TGGT1_273090 (Cell division protein CDC48CY) in Toxoplasma gondii

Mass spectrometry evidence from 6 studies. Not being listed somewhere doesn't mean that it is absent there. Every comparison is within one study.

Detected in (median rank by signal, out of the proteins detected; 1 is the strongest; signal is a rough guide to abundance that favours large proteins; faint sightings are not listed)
tachyzoites	no. 37 of 4400 (3 studies, 37 to 40)
cultured cells	no. 71 of 2600 (1 study)

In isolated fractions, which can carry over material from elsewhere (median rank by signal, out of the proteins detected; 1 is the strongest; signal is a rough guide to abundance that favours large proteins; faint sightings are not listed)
tachyzoites, secreted proteins	no. 69 of 610 (1 study)
tachyzoites, vesicle-depleted supernatant	no. 68 of 510 (1 study)

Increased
Toxoplasma gondii infection vs uninfected [cultured human cells]: 7.1x (n=6)